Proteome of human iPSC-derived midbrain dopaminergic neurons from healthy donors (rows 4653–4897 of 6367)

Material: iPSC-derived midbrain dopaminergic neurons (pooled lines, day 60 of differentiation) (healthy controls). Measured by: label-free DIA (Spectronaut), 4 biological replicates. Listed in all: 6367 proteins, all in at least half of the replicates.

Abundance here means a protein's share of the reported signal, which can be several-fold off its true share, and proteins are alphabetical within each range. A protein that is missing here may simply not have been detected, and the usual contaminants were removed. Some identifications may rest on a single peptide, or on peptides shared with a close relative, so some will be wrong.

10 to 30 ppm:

| gene name | accession |
| --- | --- |
| AAAS | Q9NRG9 |
| ABHD17C | Q6PCB6 |
| ACAD11 | Q709F0 |
| ADAM23 | O75077 |
| ADAMTS3 | O15072 |
| ADCY8 | P40145 |
| ALG10/ALG10B | Q5BKT4 |
| ALG8 | Q9BVK2 |
| ANAPC7 | Q9UJX3 |
| ANKIB1 | Q9P2G1 |
| ANPEP | P15144 |
| APH1A | Q96BI3 |
| ARAP1 | Q96P48 |
| ARHGAP21 | Q5T5U3 |
| ARHGEF1 | Q92888 |
| ARHGEF11 | O15085 |
| ARIH2 | O95376 |
| ARL10 | Q8N8L6 |
| ASCC2 | Q9H1I8 |
| ATP11A | P98196 |
| ATP2B2 | Q01814 |
| ATP9B | O43861 |
| AVEN | Q9NQS1 |
| B3GALT6 | Q96L58 |
| BCAR1 | P56945 |
| BECN1 | Q14457 |
| BEND5 | Q7L4P6 |
| BICD1 | Q96G01 |
| BICD2 | Q8TD16 |
| BOLA3 | Q53S33 |
| BRD4 | O60885 |
| BRSK1 | Q8TDC3 |
| BTN2A1 | Q7KYR7 |
| C1orf198 | Q9H425 |
| C2CD5 | Q86YS7 |
| CACNB1 | Q02641 |
| CAPS | Q13938 |
| CAVIN1 | Q6NZI2 |
| CCNY | Q8ND76 |
| CD46 | P15529 |
| CDC26 | Q8NHZ8 |
| CDC37L1 | Q7L3B6 |
| CDK1 | P06493 |
| CHCHD5 | Q9BSY4 |
| CLVS1 | Q8IUQ0 |
| CMC4 | P56277 |
| COL16A1 | Q07092 |
| COL8A1 | P27658 |
| CRADD | P78560 |
| CRNKL1 | Q9BZJ0 |
| CRYAB | P02511 |
| CSDC2 | Q9Y534 |
| CTSO | P43234 |
| CYLD | Q9NQC7 |
| DCUN1D5 | Q9BTE7 |
| DDR2 | Q16832 |
| DDX20 | Q9UHI6 |
| DES | P17661 |
| DGKA | P23743 |
| DHX32 | Q7L7V1 |
| DHX8 | Q14562 |
| DOCK6 | Q96HP0 |
| DPF2 | Q92785 |
| ECSIT | Q9BQ95 |
| EHD4 | Q9H223 |
| EPHB3 | P54753 |
| EPYC | Q99645 |
| ETFRF1 | Q6IPR1 |
| EXOSC6 | Q5RKV6 |
| EXTL2 | Q9UBQ6 |
| F11R | Q9Y624 |
| FAM118B | Q9BPY3 |
| FAM120B | Q96EK7 |
| FBXL20 | Q96IG2 |
| FBXW9 | Q5XUX1 |
| FHIT | P49789 |
| GABARAPL1 | Q9H0R8 |
| GGA2 | Q9UJY4 |
| GGACT | Q9BVM4 |
| GLT8D2 | Q9H1C3 |
| GPKOW | Q92917 |
| GPR108 | Q9NPR9 |
| GRID2 | O43424 |
| GXYLT2 | A0PJZ3 |
| GYS1 | P13807 |
| HECTD3 | Q5T447 |
| HMG20A | Q9NP66 |
| HOMER1 | Q86YM7 |
| HSD17B11 | Q8NBQ5 |
| HTD2 | P86397 |
| IFT140 | Q96RY7 |
| IL6ST | P40189 |
| INPPL1 | O15357 |
| INTS9 | Q9NV88 |
| ISG15 | P05161 |
| ITGB5 | P18084 |
| IVNS1ABP | Q9Y6Y0 |
| KATNB1 | Q9BVA0 |
| KCMF1 | Q9P0J7 |
| KLHL22 | Q53GT1 |
| LAMA2 | P24043 |
| LCLAT1 | Q6UWP7 |
| LCP1 | P13796 |
| LMBRD2 | Q68DH5 |
| LTBP4 | Q8N2S1 |
| LUC7L | Q9NQ29 |
| MAD1L1 | Q9Y6D9 |
| MAX | P61244 |
| MBOAT2 | Q6ZWT7 |
| MCAT | Q8IVS2 |
| MCF2L | O15068 |
| MED18 | Q9BUE0 |
| MEF2A/MEF2C/MEF2D | Q02078 |
| MFSD6 | Q6ZSS7 |
| MLYCD | O95822 |
| MORF4L1 | Q9UBU8 |
| MPG | P29372 |
| MRPL27 | Q9P0M9 |
| MRPL34 | Q9BQ48 |
| MRPL57 | Q9BQC6 |
| MRPS24 | Q96EL2 |
| MTA2 | O94776 |
| MTMR1 | Q13613 |
| MTMR7 | Q9Y216 |
| MVB12A | Q96EY5 |
| MYD88 | Q99836 |
| NAA20 | P61599 |
| NAA30 | Q147X3 |
| NAA80 | Q93015 |
| NDEL1 | Q9GZM8 |
| NFIA | Q12857 |
| NIPSNAP3B | Q9BS92 |
| NOMO1 | Q15155 |
| NPEPL1 | Q8NDH3 |
| NTN1 | O95631 |
| NUDT16L1 | Q9BRJ7 |
| OLFM1 | Q99784 |
| OSBPL11 | Q9BXB4 |
| OXSM | Q9NWU1 |
| PCDHGB6 | Q9Y5F9 |
| PCDHGC3 | Q9UN70 |
| PCSK2 | P16519 |
| PDCD2L | Q9BRP1 |
| PDE4DIP | Q5VU43 |
| PDGFRL | Q15198 |
| PDS5B | Q9NTI5 |
| PHC2 | Q8IXK0 |
| PHKB | Q93100 |
| PHKG2 | P15735 |
| PIH1D1 | Q9NWS0 |
| PIK3C3 | Q8NEB9 |
| PIK3CA | P42336 |
| PKN2 | Q16513 |
| PLCL2 | Q9UPR0 |
| PLCXD3 | Q63HM9 |
| PLEKHF1 | Q96S99 |
| PLPP1 | O14494 |
| PLPP6 | Q8IY26 |
| PLPPR2 | Q96GM1 |
| PNMA2 | Q9UL42 |
| POLR2L | P62875 |
| PPM1H | Q9ULR3 |
| PPT2 | Q9UMR5 |
| PRG4 | Q92954 |
| PRKCE | Q02156 |
| PRUNE2 | Q8WUY3 |
| PSMB8 | P28062 |
| PSMG3 | Q9BT73 |
| PTDSS2 | Q9BVG9 |
| RAB31 | Q13636 |
| RABEP2 | Q9H5N1 |
| RAPGEF5 | Q92565 |
| RBKS | Q9H477 |
| RNASEH2C | Q8TDP1 |
| RNF40 | O75150 |
| RPRD1A | Q96P16 |
| RPS27A | P62979 |
| RPS6KA1 | Q15418 |
| RPTOR | Q8N122 |
| RSRC2 | Q7L4I2 |
| RWDD4 | Q6NW29 |
| S100A9 | P06702 |
| S100P | P25815 |
| SACS | Q9NZJ4 |
| SARDH | Q9UL12 |
| SCLY | Q96I15 |
| SCN9A | Q15858 |
| SDHAF2 | Q9NX18 |
| SEC14L2 | O76054 |
| SEC22A | Q96IW7 |
| SEC61A2 | Q9H9S3 |
| SHROOM2 | Q13796 |
| SIK2 | Q9H0K1 |
| SLC12A4 | Q9UP95 |
| SLC12A5 | Q9H2X9 |
| SLC18B1 | Q6NT16 |
| SLC35A1 | P78382 |
| SLC39A1 | Q9NY26 |
| SLC4A1AP | Q9BWU0 |
| SMG6 | Q86US8 |
| SMPD4 | Q9NXE4 |
| SPIN1 | Q9Y657 |
| SRGAP1 | Q7Z6B7 |
| SRPX | P78539 |
| STAG2 | Q8N3U4 |
| STK38L | Q9Y2H1 |
| SULT1E1 | P49888 |
| SUPT6H | Q7KZ85 |
| SYT7 | O43581 |
| TACC2 | O95359 |
| TBCK | Q8TEA7 |
| TBPL1 | P62380 |
| TGFBRAP1 | Q8WUH2 |
| THOC2 | Q8NI27 |
| TIMM21 | Q9BVV7 |
| TIMM23 | O14925 |
| TLR1 | Q15399 |
| TMTC4 | Q5T4D3 |
| TOP1 | P11387 |
| TRA2A | Q13595 |
| TRAPPC10 | P48553 |
| TRAPPC11 | Q7Z392 |
| TRAPPC9 | Q96Q05 |
| TSPAN31 | Q12999 |
| TWSG1 | Q9GZX9 |
| U2SURP | O15042 |
| UAP1L1 | Q3KQV9 |
| UBE2J1 | Q9Y385 |
| UBR1 | Q8IWV7 |
| UCK2 | Q9BZX2 |
| UEVLD | Q8IX04 |
| URI1 | O94763 |
| USP22 | Q9UPT9 |
| USP4 | Q13107 |
| USP48 | Q86UV5 |
| VCPIP1 | Q96JH7 |
| VIL1 | P09327 |
| VPS37B | Q9H9H4 |
| WDR48 | Q8TAF3 |
| WFS1 | O76024 |
| WTAP | Q15007 |
| ZC3HC1 | Q86WB0 |
| ZDHHC5 | Q9C0B5 |
| ZFAND6 | Q6FIF0 |
| ZMAT2 | Q96NC0 |